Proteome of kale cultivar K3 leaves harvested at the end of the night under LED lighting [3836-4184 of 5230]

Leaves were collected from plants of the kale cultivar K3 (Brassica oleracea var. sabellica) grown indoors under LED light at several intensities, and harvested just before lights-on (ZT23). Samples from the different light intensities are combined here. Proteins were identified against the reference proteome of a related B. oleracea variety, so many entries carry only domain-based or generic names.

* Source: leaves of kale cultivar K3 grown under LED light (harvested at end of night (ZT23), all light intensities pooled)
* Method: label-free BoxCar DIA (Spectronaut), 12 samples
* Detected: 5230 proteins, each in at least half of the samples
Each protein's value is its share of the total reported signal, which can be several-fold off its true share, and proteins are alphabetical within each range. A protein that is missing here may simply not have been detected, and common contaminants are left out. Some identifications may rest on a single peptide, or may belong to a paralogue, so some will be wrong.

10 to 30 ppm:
gene or accession	name
A0A0D2ZQS1	Kinesin motor domain-containing protein
A0A0D3A4H8	Glyco_18 domain-containing protein
A0A0D3A548	Ubiquinol oxidase
A0A0D3ACB6	Cysteine protease
A0A0D3ACK2	Peptidase A1 domain-containing protein
A0A0D3AF75	PPPDE domain-containing protein
A0A0D3AI60	Protein kinase domain-containing protein
A0A0D3AIW7	Methyltransferase
A0A0D3AM69	Protein arginine N-methyltransferase PRMT10
A0A0D3AX47	TPR_REGION domain-containing protein
A0A0D3AY50	X8 domain-containing protein
A0A0D3B0U4	THUMP domain-containing protein
A0A0D3B131	Nodulin-like domain-containing protein
A0A0D3B1J9	CENP-V/GFA domain-containing protein
A0A0D3B470	PseudoU_synth_1 domain-containing protein
A0A0D3BES7	Kinesin motor domain-containing protein
A0A0D3BF47	CN hydrolase domain-containing protein
A0A0D3BJD1	Uncharacterized protein
A0A0D3BNP7	PAP_fibrillin domain-containing protein
A0A0D3BSA2	Peroxidase
A0A0D3C5N5	Mitochondrial glycoprotein family protein
A0A0D3C6C2	Uncharacterized protein
A0A0D3C6H1	Remorin C-terminal domain-containing protein
A0A0D3CHF4	Peroxisome biogenesis protein 22
A0A0D3CKM2	HMG box domain-containing protein
A0A0D3CLB6	Superoxide dismutase
A0A0D3CME9	3-oxoacyl-[acyl-carrier-protein] reductase
A0A0D3CQL2	Lectin_legB domain-containing protein
A0A0D3CTC6	NAB domain-containing protein
A0A0D3CVW2	mRNA decay factor PAT1 domain-containing protein
A0A0D3D4L7	O-fucosyltransferase family protein
A0A0D3D6Y7	Glutathione S-transferase
A0A0D3DBI0	Chorismate mutase
A0A0D3DCJ4	Lon protease homolog, mitochondrial
A0A0D3DHH9	Golgi apparatus membrane protein TVP15
A0A0D3DI75	Growth-regulating factor
A0A0D3DKZ1	Phosphomevalonate kinase
A0A0D3DM73	DNA-directed RNA polymerase subunit
A0A0D3DMX4	S10_plectin domain-containing protein
A0A0D3DQ21	LEA_2 domain-containing protein
A0A0D3DTN5	HIT domain-containing protein
A0A0D3DVR4	Nucleoid-associated protein
A0A0D3E0C1	Cell division cycle protein 123 homolog
A0A0D3E1A4	Cytokinin riboside 5'-monophosphate phosphoribohydrolase
A0A0D3E204	Metallophos domain-containing protein
A0A0D3E4S5	Flavin-containing monooxygenase
A0A0D3E5V6	Cyclase family protein
A0A0D3EDD7	Ribosomal protein
A0A0D3EEY2	Inositol-tetrakisphosphate 1-kinase
A0A0D3EFH5	Peptide deformylase

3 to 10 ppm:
gene or accession	name
A0A0D2ZR55	N-acetyl-glutamate semialdehyde dehydrogenase
A0A0D2ZRE6	ABC transporter domain-containing protein
A0A0D2ZSA8	DUF1279 domain-containing protein
A0A0D2ZSD9	NIF system FeS cluster assembly NifU C-terminal domain-containing protein
A0A0D2ZSF3	F-box domain-containing protein
A0A0D2ZTJ3	60S ribosomal protein L31
A0A0D2ZU24	Glycosyltransferase
A0A0D2ZV61	Uncharacterized protein
A0A0D2ZXS4	GGACT domain-containing protein
A0A0D3A1F3	Thioredoxin domain-containing protein
A0A0D3A1K3	Serine carboxypeptidase S28 family protein
A0A0D3A1M4	Uncharacterized protein
A0A0D3A1X9	Arginine decarboxylase
A0A0D3A242	DJ-1/PfpI domain-containing protein
A0A0D3A281	Uncharacterized protein
A0A0D3A2P7	PB1 domain-containing protein
A0A0D3A2Q5	Ribosomal protein L39e
A0A0D3A322	Hydrophobic protein OSR8
A0A0D3A332	Glutamine amidotransferase type-1 domain-containing protein
A0A0D3A349	Helitron_like_N domain-containing protein
A0A0D3A3Z8	Methyltransferase
A0A0D3A441	RNA helicase
A0A0D3A461	LRRNT_2 domain-containing protein
A0A0D3A499	NB-ARC domain-containing protein
A0A0D3A4R7	Uncharacterized protein
A0A0D3A5Q0	Dirigent protein
A0A0D3A5Z6	NADPH--cytochrome P450 reductase
A0A0D3A6N6	Calcineurin B-like protein
A0A0D3A7E2	Nuclear proteasome inhibitor UBLCP1
A0A0D3A826	BED-type domain-containing protein
A0A0D3A838	Ferredoxin
A0A0D3A925	DUF4283 domain-containing protein
A0A0D3A946	Uncharacterized protein
A0A0D3A9J0	Methyltransferase type 11 domain-containing protein
A0A0D3AA47	S5 DRBM domain-containing protein
A0A0D3ACM3	T-complex protein 1 subunit delta
A0A0D3ADP7	Protein kinase domain-containing protein
A0A0D3ADZ0	Protein kinase domain-containing protein
A0A0D3AEK7	Cytochrome b-c1 complex subunit 8
A0A0D3AEV0	RNA helicase
A0A0D3AEV4	AB hydrolase-1 domain-containing protein
A0A0D3AEZ0	Anaphase-promoting complex subunit 4 WD40 domain-containing protein
A0A0D3AF42	GBF-interacting protein 1 N-terminal domain-containing protein
A0A0D3AF53	Uncharacterized protein
A0A0D3AF90	MORF/ORRM1/DAG-like MORF domain-containing protein
A0A0D3AFL0	PITH domain-containing protein
A0A0D3AG00	Stearoyl-[acyl-carrier-protein] 9-desaturase
A0A0D3AGC1	MADS-box domain-containing protein
A0A0D3AI00	Gamma-tubulin complex component
A0A0D3AIC1	Pectinesterase
A0A0D3AIC5	THO complex subunit 1
A0A0D3AIP3	Conserved oligomeric Golgi complex subunit 8
A0A0D3AIS1	RNA helicase
A0A0D3AIW8	Structural constituent of ribosome
A0A0D3AJA2	NAD(P)-bd_dom domain-containing protein
A0A0D3AJV4	Hydrolase_4 domain-containing protein
A0A0D3AJZ8	Dolichyl-diphosphooligosaccharide--protein glycotransferase
A0A0D3AKB3	L-ascorbate oxidase
A0A0D3AKE1	Replication factor C subunit 1
A0A0D3AL97	Hydroxyisourate hydrolase
A0A0D3ALB5	Trafficking protein particle complex subunit
A0A0D3ALZ7	Uncharacterized protein
A0A0D3AMN1	Uncharacterized protein
A0A0D3AMT6	Low-temperature-induced 65 kDa protein
A0A0D3APR4	Bet_v_1 domain-containing protein
A0A0D3AQA9	Nascent polypeptide-associated complex subunit beta
A0A0D3AQU1	Endoglucanase
A0A0D3ARE8	DUF4057 domain-containing protein
A0A0D3ARX7	Aminotran_1_2 domain-containing protein
A0A0D3ASN1	non-specific serine/threonine protein kinase
A0A0D3ATE2	DUF760 domain-containing protein
A0A0D3ATY8	Uncharacterized protein
A0A0D3AUJ0	DNA helicase
A0A0D3AUR4	t-SNARE coiled-coil homology domain-containing protein
A0A0D3AV07	Tudor domain-containing protein
A0A0D3AV21	Hexosyltransferase
A0A0D3AV89	C2 domain-containing protein
A0A0D3AXD2	Lon protease homolog, mitochondrial
A0A0D3AXM2	BURP domain-containing protein
A0A0D3AXR9	Cytochrome P450
A0A0D3AZA8	Uncharacterized protein
A0A0D3AZL4	Pyr_redox_2 domain-containing protein
A0A0D3B164	Gibberellin regulated protein
A0A0D3B339	Serine O-acetyltransferase
A0A0D3B3V2	SIS domain-containing protein
A0A0D3B3W9	RRM domain-containing protein
A0A0D3B3Z0	Non-specific lipid-transfer protein
A0A0D3B4I1	Uncharacterized protein
A0A0D3B5I6	Protein VACUOLELESS1
A0A0D3B5L5	PRA1 family protein
A0A0D3B5Q4	G protein gamma domain-containing protein
A0A0D3B685	HAUS augmin-like complex subunit 1
A0A0D3B7V7	non-specific serine/threonine protein kinase
A0A0D3B817	FACT complex subunit
A0A0D3B849	Uncharacterized protein
A0A0D3B858	Eukaryotic translation initiation factor 3 subunit A
A0A0D3B915	RRM domain-containing protein
A0A0D3B946	Methyltransferase
A0A0D3B9K0	Polynucleotide phosphorylase 1
A0A0D3B9N2	Tryptophanyl-tRNA synthetase
A0A0D3B9U3	ADP-ribosyl cyclase/cyclic ADP-ribose hydrolase
A0A0D3B9Y8	Procollagen-proline 4-dioxygenase
A0A0D3BA53	Glucan endo-1,3-beta-D-glucosidase
A0A0D3BCH2	Translocation protein SEC62
A0A0D3BCI3	alpha-1,2-Mannosidase
A0A0D3BDB0	Subtilisin-like protease
A0A0D3BDG1	Nucleoporin Nup133/Nup155-like N-terminal domain-containing protein
A0A0D3BDI2	Terpene cyclase/mutase family member
A0A0D3BDV1	CCG-binding protein 1
A0A0D3BF40	Amidase domain-containing protein
A0A0D3BGU1	WHy domain-containing protein
A0A0D3BH07	ULP_PROTEASE domain-containing protein
A0A0D3BHP8	Xylulose kinase
A0A0D3BHY3	FAD-binding PCMH-type domain-containing protein
A0A0D3BII9	NTF2 domain-containing protein
A0A0D3BKT9	Protein kinase domain-containing protein
A0A0D3BLY7	40S ribosomal protein S6
A0A0D3BMP1	DUF4005 domain-containing protein
A0A0D3BMQ5	Serine/threonine-protein phosphatase 2A 55 kDa regulatory subunit B
A0A0D3BMX6	Amine oxidase
A0A0D3BN41	Uncharacterized protein
A0A0D3BNH3	RRM domain-containing protein
A0A0D3BRG0	VPS37 C-terminal domain-containing protein
A0A0D3BRJ1	1,4-alpha-glucan branching enzyme
A0A0D3BRM8	Peptidyl-prolyl cis-trans isomerase
A0A0D3BRZ4	eIF-2B GDP-GTP exchange factor subunit epsilon
A0A0D3BTI4	Root phototropism protein 2
A0A0D3BTI5	Late embryogenesis abundant protein LEA-2 subgroup domain-containing protein
A0A0D3BUJ9	J domain-containing protein
A0A0D3BW74	NAD(P)-bd_dom domain-containing protein
A0A0D3BYK5	Clustered mitochondria protein homolog
A0A0D3BZG9	Glutamine synthetase
A0A0D3C203	MIR domain-containing protein
A0A0D3C2E0	CN hydrolase domain-containing protein
A0A0D3C361	Trigger_N domain-containing protein
A0A0D3C3D2	Protein root UVB sensitive/RUS domain-containing protein
A0A0D3C424	EF-hand domain-containing protein
A0A0D3C4M3	Glycosyltransferase
A0A0D3C4M8	Xyloglucan endotransglucosylase/hydrolase
A0A0D3C5H1	Glycerol-3-phosphate dehydrogenase
A0A0D3C5M9	Embryo-specific protein ATS3A
A0A0D3C6C6	MSP domain-containing protein
A0A0D3C6H0	RNA helicase
A0A0D3C6P7	SMP-30/Gluconolactonase/LRE-like region domain-containing protein
A0A0D3C703	Pyruvate dehydrogenase E1 component subunit alpha
A0A0D3C7J6	Gnk2-homologous domain-containing protein
A0A0D3C8Q0	Importin subunit alpha
A0A0D3C8W1	Uncharacterized protein
A0A0D3C8W5	Rhamnogalacturonan endolyase
A0A0D3C960	MHD domain-containing protein
A0A0D3C9A7	DNA (cytosine-5-)-methyltransferase
A0A0D3C9C0	Xyloglucan endotransglucosylase/hydrolase
A0A0D3CAP7	t-SNARE coiled-coil homology domain-containing protein
A0A0D3CAQ3	Glyceraldehyde-3-phosphate dehydrogenase
A0A0D3CB59	Thaumatin-like protein
A0A0D3CBA6	RING-type domain-containing protein
A0A0D3CBI7	MFS domain-containing protein
A0A0D3CBK2	PfkB domain-containing protein
A0A0D3CCF6	Uncharacterized protein
A0A0D3CCH1	Alkaline/neutral invertase
A0A0D3CCQ4	Ubiquitin
A0A0D3CDF7	Glycosyl hydrolase family 32 N-terminal domain-containing protein
A0A0D3CDQ7	Tobamovirus multiplication protein 2A
A0A0D3CF87	ACB domain-containing protein
A0A0D3CGD5	Alkaline/neutral invertase
A0A0D3CGU6	CSC1-like protein
A0A0D3CHC1	Hydrophob_seed domain-containing protein
A0A0D3CIG7	Phosphatidylinositol-3,4,5-trisphosphate 3-phosphatase
A0A0D3CIV4	Endo/exonuclease/phosphatase domain-containing protein
A0A0D3CJR8	FA_desaturase domain-containing protein
A0A0D3CJW6	Fiber protein Fb34
A0A0D3CJW9	DUF3700 domain-containing protein
A0A0D3CKA7	Subtilisin-like protease
A0A0D3CLV3	Malectin-like domain-containing protein
A0A0D3CLZ0	ABC1 domain-containing protein
A0A0D3CM45	GPI transamidase component PIG-S
A0A0D3CML0	ACB domain-containing protein
A0A0D3CMP7	Acyl carrier protein
A0A0D3CN02	SWIB domain-containing protein
A0A0D3CP95	H15 domain-containing protein
A0A0D3CPX8	Uncharacterized protein
A0A0D3CQ46	Complex III subunit II
A0A0D3CQQ6	Uncharacterized protein
A0A0D3CS06	LRRNT_2 domain-containing protein
A0A0D3CS64	Methyltransferase
A0A0D3CSP8	Peptidase_M50 domain-containing protein
A0A0D3CSQ0	mRNA cap-binding protein
A0A0D3CTP6	UMP pyrophosphorylase
A0A0D3CTX6	LisH domain-containing protein
A0A0D3CUM1	RNA helicase
A0A0D3CUV7	Guanosine nucleotide diphosphate dissociation inhibitor
A0A0D3CVI7	J domain-containing protein
A0A0D3CW09	Methyltransferase
A0A0D3CWV5	phosphoethanolamine N-methyltransferase
A0A0D3CXV0	3-ketoacyl-CoA synthase
A0A0D3CY63	4-coumarate--CoA ligase
A0A0D3CYA3	Isocitrate dehydrogenase
A0A0D3CYF7	Protein-lysine N-methyltransferase 106298361
A0A0D3CYL2	Nuclear matrix constituent protein 1-like protein
A0A0D3CYW7	O-methyltransferase domain-containing protein
A0A0D3CZ64	PfkB domain-containing protein
A0A0D3CZV3	CAP-Gly domain-containing protein
A0A0D3D0S5	Pathogenesis-related protein 5-like
A0A0D3D0U3	ZF-HD dimerization-type domain-containing protein
A0A0D3D1D7	Peptidase A1 domain-containing protein
A0A0D3D2G6	SpoU_sub_bind domain-containing protein
A0A0D3D3H8	Protein EXORDIUM-like 5
A0A0D3D5F6	Uricase
A0A0D3D6F3	Uncharacterized protein
A0A0D3D877	tRNA-dihydrouridine(16/17) synthase [NAD(P)(+)]
A0A0D3D8X0	Tubulin beta chain
A0A0D3D9D7	GB1/RHD3-type G domain-containing protein
A0A0D3D9E9	Ornithine aminotransferase
A0A0D3DA49	H15 domain-containing protein
A0A0D3DAA6	Major facilitator superfamily (MFS) profile domain-containing protein
A0A0D3DAD1	F-box domain-containing protein
A0A0D3DAN4	Uncharacterized protein
A0A0D3DAZ5	Pyruvate decarboxylase
A0A0D3DBN8	L51_S25_CI-B8 domain-containing protein
A0A0D3DCW3	Ubiquitin-like domain-containing protein
A0A0D3DCX3	Non-specific serine/threonine protein kinase
A0A0D3DCX5	Nuclear nucleic acid-binding protein C1D
A0A0D3DD89	Cleavage and polyadenylation specificity factor subunit 2
A0A0D3DEB5	AB hydrolase-1 domain-containing protein
A0A0D3DEB8	Nudix hydrolase domain-containing protein
A0A0D3DF35	GST C-terminal domain-containing protein
A0A0D3DFM5	Aquaporin
A0A0D3DFQ9	Glucose-6-phosphate 1-epimerase
A0A0D3DGJ8	NADH:ubiquinone reductase (non-electrogenic)
A0A0D3DGW1	Calcium-transporting ATPase
A0A0D3DH12	1-acyl-sn-glycerol-3-phosphate acyltransferase
A0A0D3DHE4	CXXC motif containing zinc binding protein
A0A0D3DHJ6	RuBisCO large subunit-binding protein subunit beta, chloroplastic
A0A0D3DHU4	Large ribosomal subunit protein uL11m
A0A0D3DII9	Alpha-1,3-mannosyl-glycoprotein 2-beta-N-acetylglucosaminyltransferase
A0A0D3DIN0	BSD domain-containing protein
A0A0D3DIR2	Uncharacterized protein
A0A0D3DJT5	Protein kinase domain-containing protein
A0A0D3DJU0	Chromo domain-containing protein
A0A0D3DL46	TPT domain-containing protein
A0A0D3DL96	SH3 domain-containing protein
A0A0D3DLP4	Methanethiol oxidase
A0A0D3DNB0	ADP/ATP translocase
A0A0D3DNK0	PUA domain-containing protein
A0A0D3DNW0	Dynamin GTPase
A0A0D3DP41	MORF/ORRM1/DAG-like MORF domain-containing protein
A0A0D3DRZ4	WD_REPEATS_REGION domain-containing protein
A0A0D3DRZ8	Cyclin-dependent kinase inhibitor domain-containing protein
A0A0D3DSD2	CRAL-TRIO domain-containing protein
A0A0D3DSJ6	UBC core domain-containing protein
A0A0D3DSP6	Gln-synt_C domain-containing protein
A0A0D3DT16	ABC transporter domain-containing protein
A0A0D3DTG6	LIM zinc-binding domain-containing protein
A0A0D3DU29	RNA cytidine acetyltransferase
A0A0D3DUQ4	Actin-related protein 7
A0A0D3DUW4	Mitochondrial carrier protein
A0A0D3DVN4	40S ribosomal protein SA
A0A0D3DVW7	Protein kinase domain-containing protein
A0A0D3DWG7	WD_REPEATS_REGION domain-containing protein
A0A0D3DWJ1	VWFA domain-containing protein
A0A0D3DXA2	CRAL-TRIO domain-containing protein
A0A0D3DXA4	Semialdhyde_dhC domain-containing protein
A0A0D3DXG1	SET domain-containing protein
A0A0D3DZN0	Beta-amylase
A0A0D3DZQ0	Uncharacterized protein
A0A0D3DZV9	Pept_C1 domain-containing protein
A0A0D3E0B1	1,3-beta-glucan synthase
A0A0D3E0N0	Uncharacterized protein
A0A0D3E0Y3	Prefoldin subunit 3
A0A0D3E110	Cysteine synthase
A0A0D3E186	RNA helicase
A0A0D3E2H6	Subtilisin-like protease
A0A0D3E2M1	RRM domain-containing protein
A0A0D3E358	Uncharacterized protein
A0A0D3E375	Uncharacterized protein
A0A0D3E3G2	Uncharacterized protein
A0A0D3E4N7	SWIRM domain-containing protein
A0A0D3E4V3	O-fucosyltransferase family protein
A0A0D3E4Z4	SPARK domain-containing protein
A0A0D3E5F1	Aldo_ket_red domain-containing protein
A0A0D3E5G5	DUF569 domain-containing protein
A0A0D3E619	RRM domain-containing protein
A0A0D3E657	GYF domain-containing protein
A0A0D3EAX9	Transcription termination factor MTERF8, chloroplastic
A0A0D3EC46	glycerol-1-phosphatase
A0A0D3ECD9	PX domain-containing protein
A0A0D3ECN5	Uncharacterized protein
A0A0D3EER1	Uncharacterized protein
A0A0D3EF66	PMR5N domain-containing protein
A0A0D3EG27	Cytokinin riboside 5'-monophosphate phosphoribohydrolase
A0A0D3EGC8	Peptidase A1 domain-containing protein
A0A0D3EGL3	Uncharacterized protein
A0A0D3EGP8	PB1 domain-containing protein
A0A0D3EGW9	ATP-dependent Clp protease proteolytic subunit
A0A0D3EHC1	E1 ubiquitin-activating enzyme
A0A0D3EHF7	PX domain-containing protein
A0A0D3EI75	J domain-containing protein
A0A0D3EID7	Uncharacterized protein
A0A0D3EIE4	DNA/pantothenate metabolism flavoprotein C-terminal domain-containing protein